**Cd3eap CD3e molecule associated protein, Rattus norvegicus**

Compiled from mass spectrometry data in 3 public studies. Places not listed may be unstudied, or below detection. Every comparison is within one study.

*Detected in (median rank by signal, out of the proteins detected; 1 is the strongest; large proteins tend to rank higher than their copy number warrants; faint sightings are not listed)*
oligodendrocyte precursor cells [rank 2000 of 3400 (1 study)]
heart primordium [rank 3200 of 7200 (1 study)]
primitive heart tube [rank 4000 of 7100 (1 study)]

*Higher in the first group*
Tbx18 transduction vs GFP transduction — neonatal rat ventricular myocytes in culture — 1.3x (n=5)